## N(6)-adenine-specific methyltransferase METTL4 (METTL4), Homo sapiens

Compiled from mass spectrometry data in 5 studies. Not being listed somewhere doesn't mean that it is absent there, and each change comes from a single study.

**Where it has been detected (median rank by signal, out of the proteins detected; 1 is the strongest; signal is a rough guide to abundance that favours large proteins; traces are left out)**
- urinary bladder	no. 640 of 1600 (1 study)
- germinal vesicle oocytes	no. 1700 of 6000 (1 study)
- 2-cell embryo	no. 2500 of 6100 (1 study)
- blastocyst	no. 2600 of 5800 (1 study)
- SK-MEL-28 cells	no. 5800 of 11000 (1 study)

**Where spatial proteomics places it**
- nucleus	NCI-H1568 cells, NCI-H1975 cells, NCI-H2009 cells

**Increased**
- concentrated conditioned medium of human bone marrow-derived multipotent stromal cells cultured in serum-free medium; CHIR99021 vs untreated: 1.9× (n=4)
- concentrated conditioned medium of human bone marrow-derived multipotent stromal cells cultured in serum-free medium; IFN-gamma vs untreated: 2.8× (n=4)
- concentrated conditioned medium of human bone marrow-derived multipotent stromal cells cultured in serum-free medium; CHIR99021 plus IFN-gamma vs untreated: 1.9× (n=4)